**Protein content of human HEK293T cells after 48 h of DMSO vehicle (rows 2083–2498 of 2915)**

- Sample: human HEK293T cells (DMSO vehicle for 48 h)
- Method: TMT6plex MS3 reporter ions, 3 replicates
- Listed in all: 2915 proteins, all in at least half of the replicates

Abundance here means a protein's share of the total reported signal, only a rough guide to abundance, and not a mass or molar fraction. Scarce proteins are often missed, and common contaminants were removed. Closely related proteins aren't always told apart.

Rank	Gene	Amount (ppm)
2083	DACH1	58
2084	DKFZp686E1893	58
2085	SEC24C	58
2086	CD47	58
2087	CHMP1A	58
2088	SEPHS1	58
2089	GXYLT1	57
2090	AP3S1	57
2091	PEX3	57
2092	DNAJC2	57
2093	A0A140VK05	57
2094	FKBP7	57
2095	CDIPT	57
2096	ELMOD2	57
2097	DYNLRB1	57
2098	TUBG1	57
2099	DPP3	57
2100	POLR2H	57
2101	ATRX	57
2102	ADI1	57
2103	POLR2I	56
2104	DBNL	56
2105	CDK12	56
2106	ROCK1	56
2107	MARK2	56
2108	UROD	56
2109	PPP1R7	56
2110	A8K6Q4	56
2111	TBC1D15	56
2112	POLRMT	56
2113	ATG3	56
2114	KDELR2	56
2115	PSME4	56
2116	S100A13	55
2117	FUCA1	55
2118	UBE2V2	55
2119	CCDC12	55
2120	ACACA	55
2121	KRT8	55
2122	NCAPH	55
2123	GOPC	55
2124	B4DM85	55
2125	METTL13	55
2126	TP53	55
2127	HSPB11	55
2128	PYCR1	55
2129	NADK2	54
2130	UBR7	54
2131	TMCO1	54
2132	RAB13	54
2133	Q86U75	54
2134	HEL-S-64p	54
2135	SCAMP4	54
2136	MGC3731	54
2137	CD2BP2	54
2138	HACL1	53
2139	BTF3L4	53
2140	WARS2	53
2141	ZC3H4	53
2142	C14orf150	53
2143	PCBD1	53
2144	MRPL49	53
2145	PAIP1	53
2146	EMC4	53
2147	REEP4	52
2148	PPP1R14B	52
2149	DCTN3	52
2150	TACO1	52
2151	TBC1D13	52
2152	SNCA	52
2153	CD9	52
2154	HGS	52
2155	DHX57	52
2156	C14orf2	51
2157	PLOD3	51
2158	MINPP1	51
2159	PDCD10	51
2160	CXADR	51
2161	COPS5	51
2162	PAPSS1	51
2163	WDR26	51
2164	MSI2	51
2165	CCNK	51
2166	WASF1	51
2167	CHD7	51
2168	B2RBI2	51
2169	XXYLT1	51
2170	E5KMT5	51
2171	ORC3	50
2172	hCG_2002731	50
2173	WIZ	50
2174	RAB3A	50
2175	NIPSNAP3A	50
2176	DNAAF5	50
2177	ILKAP	50
2178	TST	50
2179	APAF1	50
2180	B4DJV9	50
2181	CD59	50
2182	CAPZA2	50
2183	A8K3S1	50
2184	B2R713	49
2185	PPP3CA	49
2186	DKFZp686C1054	49
2187	GAPVD1	49
2188	IVD	49
2189	MRPL47	49
2190	SCAMP3	49
2191	B2R4D5	49
2192	A0A140VKG4	49
2193	PPIH	49
2194	SLC7A1	49
2195	CHRAC1	48
2196	ANAPC4	48
2197	C19orf25	48
2198	MRPS35	48
2199	GIGYF2	48
2200	THOC7	48
2201	MTOR	48
2202	NDUFAF3	48
2203	XPC	48
2204	COPE	48
2205	B4DJ38	48
2206	GRN	48
2207	ATPAF1	48
2208	MYEF2	48
2209	A6P4V4	47
2210	A8K0P8	47
2211	AHCTF1	47
2212	LSM1	47
2213	PHB	47
2214	ZNRD2	47
2215	NDUFB4	47
2216	TFIP11	47
2217	RANBP3	47
2218	Q6TXQ4	47
2219	MAX	47
2220	SMARCD1	47
2221	SNX5	47
2222	PTPN11	47
2223	B3KMV8	46
2224	UGT8	46
2225	A0A140VKG2	46
2226	ABCD1	46
2227	DYNLT1	46
2228	MPP2	46
2229	CCDC51	46
2230	NECTIN2	46
2231	LENG8	46
2232	TAMM41	46
2233	TLE3	46
2234	UQCR10	46
2235	C15orf24	46
2236	NUP88	46
2237	VAT1	46
2238	TBL1XR1	45
2239	MGARP	45
2240	PFKL	45
2241	YJU2	45
2242	WDR44	45
2243	GTF3C4	45
2244	ADD2	45
2245	TH1L	45
2246	DOHH	45
2247	CHP	45
2248	ZNF830	45
2249	PCBP4	44
2250	MAP2K3	44
2251	DNAJC3	44
2252	PTPA	44
2253	NCEH1	44
2254	PTP4A2	44
2255	A8K940	44
2256	PPFIBP1-ALK	44
2257	B3KM95	44
2258	COX7A2L	44
2259	CIT	44
2260	B2RA34	44
2261	GNB2	44
2262	CTSA	44
2263	ZNF428	44
2264	MAGED1	44
2265	GOLGB1	44
2266	TACC3	44
2267	TOX4	44
2268	NAPG	44
2269	A6NDA2	44
2270	hCG_23373	43
2271	EXOSC4	43
2272	DCTN4	43
2273	ZPR1	43
2274	MPG	43
2275	EFHD2	43
2276	NDUFB9	43
2277	UBQLN2	43
2278	GPKOW	43
2279	GNA13	43
2280	TBCB	43
2281	ERMP1	43
2282	HBEBP2BPA	43
2283	A8K946	43
2284	FAHD2B	43
2285	HSPA8	43
2286	Q53HG1	43
2287	TSPAN3	43
2288	C15orf15	42
2289	CTDSPL2	42
2290	TXNDC17	42
2291	GUF1	42
2292	COX4NB	42
2293	RBPJ	42
2294	KDM2A	42
2295	TK1	42
2296	KGD4	42
2297	MRPL54	42
2298	EZH2	42
2299	CBX2	42
2300	UFM1	42
2301	CD63	41
2302	KNOP1	41
2303	STAM2	41
2304	RFT1	41
2305	B2R4V2	41
2306	DCAKD	41
2307	DHRS7B	41
2308	NKAP	41
2309	ISY1	41
2310	TXNRD1	41
2311	A0A1U9X819	41
2312	DLG1	41
2313	LIN28B	40
2314	VAMP3	40
2315	KYAT3	40
2316	BOD1L1	40
2317	SLC39A10	40
2318	METTL7A	40
2319	MRPS18A	40
2320	CLCC1	40
2321	PRORP	40
2322	CDK2AP1	40
2323	CIAO1	40
2324	MAPK3	40
2325	IMP4	40
2326	CTBP1	39
2327	METTL3	39
2328	ARHGAP1	39
2329	AIP	39
2330	FAM49B	39
2331	SNX27	39
2332	SHOC2	39
2333	ARF5	39
2334	ZC3H13	39
2335	AP3M1	39
2336	THOC3	39
2337	PTGFRN	39
2338	SLK	39
2339	HMBS	39
2340	TUBB2A	39
2341	EXOSC3	38
2342	PHGDHL1	38
2343	UBN2	38
2344	MRPL58	38
2345	B3KP18	38
2346	PIGK	38
2347	B2RBB2	38
2348	B3KY32	38
2349	STX12	38
2350	CRK	38
2351	RBM45	38
2352	DYNC2H1	38
2353	COMMD3-BMI1	38
2354	Q6ZND3	38
2355	SAP30BP	38
2356	NME3	38
2357	CTH	38
2358	TCF20	37
2359	SEL1L	37
2360	YTHDC2	37
2361	TBCD	37
2362	FDPS	37
2363	B3KRV2	37
2364	KPNA4	37
2365	SPRYD4	37
2366	COPS8	37
2367	MRRF	37
2368	P4HA2	37
2369	ODR4	37
2370	CCDC167	37
2371	PAWR	37
2372	SPCS1	37
2373	CD276	37
2374	PAK1IP1	36
2375	WDR77	36
2376	CUL2	36
2377	EHMT2	36
2378	ARFGAP2	36
2379	PYCR3	36
2380	UBR4	36
2381	AGFG1	36
2382	TOMM6	36
2383	SDAD1	36
2384	TRIP6	36
2385	POLR1F	35
2386	ACOT7	35
2387	FAM3C	35
2388	UACA	35
2389	ESYT2	35
2390	CGGBP1	35
2391	NDC1	35
2392	CHCHD4	35
2393	A8K2Q6	35
2394	UBXN7	35
2395	B2RCJ6	35
2396	USP36	35
2397	FGFR2-AHCYL1	35
2398	MRPL24	35
2399	TLE4	34
2400	LANCL1	34
2401	A0A140VKF1	34
2402	BCKDHB	34
2403	NANS	34
2404	B3GLCT	34
2405	PHF3	34
2406	RAB9A	34
2407	EIF4EBP1	34
2408	NSUN5	34
2409	DEGS1	34
2410	SLC39A7	34
2411	GNA11	34
2412	CHMP4B	34
2413	UBE4A	34
2414	B7Z8E7	34
2415	NEMP1	34
2416	CDV3	34
2417	EHD1	34
2418	ATP13A1	34
2419	WRNIP1	34
2420	ALDH4A1	33
2421	MED23	33
2422	RAD23A	33
2423	POLD1	33
2424	ACBD3	33
2425	MRPL23	33
2426	FAM98A	32
2427	PPME1	32
2428	ATP6V1D	32
2429	AKAP8	32
2430	PTPRF	32
2431	MTR	32
2432	RMDN3	32
2433	FKBP9	32
2434	SSU72	32
2435	GAA	32
2436	DKFZp686C0249	32
2437	RHOT2	32
2438	GMFB	32
2439	LEMD2	32
2440	METAP2	32
2441	ARPC1B	32
2442	CNOT9	32
2443	B2R7G6	32
2444	GPC4	32
2445	TM9SF3	32
2446	B2R932	32
2447	MROH8	32
2448	PRC1	31
2449	EIF2B3	31
2450	CPD	31
2451	ACOT9	31
2452	MAVS	31
2453	SLC12A2	31
2454	LARP7	31
2455	TMA16	31
2456	SDCBP	31
2457	TPM1	31
2458	SAAL1	31
2459	PPP6R3	31
2460	ASCC3	31
2461	B4DPG9	31
2462	MCAT	31
2463	ASPH	31
2464	NEPRO	31
2465	B2RDI5	31
2466	MKKS	31
2467	ATXN2	30
2468	SHMT1	30
2469	C8orf82	30
2470	NELFA	30
2471	MTAP	30
2472	ARL3	30
2473	DHX40	30
2474	PTK7	30
2475	INTS3	29
2476	C9orf19	29
2477	HNRPLL	29
2478	SORD	29
2479	PDLIM5	29
2480	HECTD1	29
2481	B2R9Y2	29
2482	CPNE1	29
2483	MYO6	29
2484	RBM19	28
2485	BCAT2	28
2486	DDT3	28
2487	ATP6AP2	28
2488	B2RAM6	28
2489	CSTF2T	28
2490	COX15	28
2491	SLC27A4	28
2492	LAMTOR2	28
2493	DCAF7	28
2494	PDE6D	27
2495	FXN	27
2496	TIGAR	27
2497	PNKD	27
2498	MRPS10	27